# TG 18:1_23:1_18:2

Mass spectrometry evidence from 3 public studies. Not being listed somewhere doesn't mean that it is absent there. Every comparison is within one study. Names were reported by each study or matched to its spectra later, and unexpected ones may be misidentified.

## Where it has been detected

  MIA PaCa-2 cells (Homo sapiens) — 1 study
  PANC-1 cells (Homo sapiens) — 1 study
  adipose tissue (Mus musculus) — 1 study
  perigonadal white adipose tissue (Mus musculus) — 1 study